Pseudomonas putida PP_1658 (Nucleoprotein/polynucleotide-associated enzyme)

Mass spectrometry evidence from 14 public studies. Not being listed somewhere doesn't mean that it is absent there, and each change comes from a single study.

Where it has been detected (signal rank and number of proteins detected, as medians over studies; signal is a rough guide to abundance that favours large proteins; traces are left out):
- cultured cells: no. 870 of 1900 (14 studies, middle half 790 to 1100)

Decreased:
- Pseudomonas putida KT2440 wild-type strain cultures | acetate vs glucose as carbon source | 3.6-fold (n=3)
- Pseudomonas putida KT2440 engineered strain 2595 | 24 h vs 8 h in deepwell plates | 1.8-fold (n=3)
- Pseudomonas putida KT2440 engineered strain 2595 | 48 h vs 8 h in deepwell plates | 2-fold (n=3)
- Pseudomonas putida KT2440 engineered strain 2595 | 24 h vs 8 h in tubes | 2.3-fold (n=3)
- Pseudomonas putida KT2440 engineered strain 2595 | 48 h vs 8 h in tubes | 3.8-fold (n=3)
- Pseudomonas putida KT2440 CRISPRi strains engineered for isoprenol production | CRISPRi PP_0368+PP_0812+PP_0815+PP_2136 vs control strain | 5.9-fold (n=3)
- Pseudomonas putida KT2440 CRISPRi strains engineered for isoprenol production | CRISPRi PP_0368+PP_0812+PP_4189 vs control strain | 4.2-fold (n=3)
- Pseudomonas putida KT2440 CRISPRi strains engineered for isoprenol production | CRISPRi PP_0812+PP_0813+PP_0814 vs control strain | 6.2-fold (n=3)
- Pseudomonas putida KT2440 CRISPRi strains engineered for isoprenol production | CRISPRi PP_0812+PP_0813+PP_1317 vs control strain | 7.7-fold (n=3); this study has 2 more such comparisons